Equus caballus VPS29 (Vacuolar protein sorting-associated protein 29) [A0A3Q2HL64]

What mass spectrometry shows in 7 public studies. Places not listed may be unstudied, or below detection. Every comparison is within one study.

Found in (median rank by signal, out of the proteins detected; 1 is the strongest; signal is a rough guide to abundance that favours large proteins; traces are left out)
• left atrium — #350 of 3100 (3 studies, 170 to 1400)
• endometrium — #540 of 2000 (1 study)
• right atrium — #750 of 3900 (2 studies, 160 to 1300)
• common digital extensor tendon — #920 of 3800 (1 study)
• left ventricle — #900 of 3600 (2 studies, 170 to 1600)
• deep digital flexor tendon — #970 of 3900 (1 study)
• superficial digital flexor tendon — #1100 of 4600 (1 study)
• right ventricle — #1400 of 4600 (1 study)
• articular cartilage — #1200 of 3000 (1 study)
• myofibroblasts — #1800 of 3200 (1 study)